EHI_098280, 14-3-3 protein 2, Entamoeba histolytica

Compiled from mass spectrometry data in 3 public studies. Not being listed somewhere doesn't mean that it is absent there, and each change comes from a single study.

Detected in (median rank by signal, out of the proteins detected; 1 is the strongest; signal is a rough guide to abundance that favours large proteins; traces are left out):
- cultured cells | #89 of 1800 (1 study)
- 3D intestinal model (Homo sapiens with Entamoeba histolytica) | #330 of 1200 (1 study)

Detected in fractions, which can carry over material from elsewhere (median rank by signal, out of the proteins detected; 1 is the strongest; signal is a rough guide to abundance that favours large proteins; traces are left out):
- cultured cells, nucleus | #150 of 730 (1 study)

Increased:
- Entamoeba histolytica infection vs uninfected, in 3D intestinal tissue model of human colon: quantified only in infected (n=3)